# RAN GTP-binding nuclear protein Ran, Macaca mulatta [A0A1D5Q7K4]

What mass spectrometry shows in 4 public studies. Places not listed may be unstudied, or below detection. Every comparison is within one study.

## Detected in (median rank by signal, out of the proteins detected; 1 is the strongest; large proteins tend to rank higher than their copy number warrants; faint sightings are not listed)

- thymus	#98 of 6800 (1 study)
- pituitary gland	#110 of 7200 (1 study)
- spleen	#130 of 6400 (1 study)
- uterus	#130 of 4800 (1 study)
- adrenal gland	#170 of 7100 (1 study)
- fallopian tube	#170 of 6400 (1 study)
- stomach	#190 of 6600 (1 study)
- ileocecum	#170 of 5300 (1 study)
- hypothalamus	#200 of 6100 (1 study)
- cecum	#220 of 6500 (1 study)
- duodenum	#210 of 5900 (1 study)
- ovary	#200 of 4400 (1 study)
- supramarginal gyrus	#240 of 6200 (1 study)
- hippocampus	#250 of 5800 (1 study)
- superior temporal gyrus	#270 of 6000 (1 study)
- frontal pole	#290 of 6000 (1 study)
- skin of back	#280 of 5300 (1 study)
- kidney	#300 of 5900 (1 study)
- facial skin	#240 of 3400 (1 study)
- lung	#350 of 6200 (1 study)
- pancreas	#350 of 5300 (1 study)
- femoral vein	#280 of 3300 (1 study)
- aortic arch	#340 of 4800 (1 study)
- femoral artery	#310 of 3500 (1 study)
- thyroid gland	#390 of 5000 (1 study)
- liver	#390 of 4900 (1 study)
- carotid artery	#400 of 4500 (1 study)
- entorhinal cortex	#220 of 1300 (1 study)
- primary visual cortex	#250 of 1200 (1 study)
- skeletal muscle	#350 of 2000 (1 study)
- dorsolateral prefrontal cortex	#260 of 1100 (1 study)
- heart	#510 of 3300 (1 study)
- seminal plasma	#630 of 1600 (1 study)

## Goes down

- gestation day 135 vs day 110, in albumin-depleted amniotic fluid from pregnant rhesus macaques: 1.5x (n=7)